# Xenopus laevis smc5, Structural maintenance of chromosomes protein 5 [Q805A1]

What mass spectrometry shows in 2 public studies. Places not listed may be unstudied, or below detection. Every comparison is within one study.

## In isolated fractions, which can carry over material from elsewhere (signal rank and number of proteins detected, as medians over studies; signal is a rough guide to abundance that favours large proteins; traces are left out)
* egg extract, chromatin: no. 160 of 1100 (1 study)

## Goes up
* UV-C irradiated DNA vs untreated DNA — sperm chromatin re-isolated from Xenopus laevis egg extract — 2.3x (n=4)

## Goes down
* Rev1 depletion vs mock depletion, on UV-C treated sperm chromatin — chromatin-bound proteins from sperm chromatin incubated in Xenopus laevis egg extract — 2.5x (n=4)